Title: NTF2, Nuclear transport factor 2 in Salmo salar

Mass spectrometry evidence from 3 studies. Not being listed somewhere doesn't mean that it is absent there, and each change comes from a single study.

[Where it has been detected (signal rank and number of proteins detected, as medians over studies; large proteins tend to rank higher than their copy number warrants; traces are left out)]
foodcrust [#120 of 190 (1 study)]
skin mucus [#500 of 860 (1 study)]
cerebellum [#3300 of 9300 (1 study)]
pituitary gland [#3400 of 9400 (1 study)]
telencephalon [#3600 of 9700 (1 study)]
optic tectum [#4500 of 9400 (1 study)]
medulla oblongata [#4800 of 9100 (1 study)]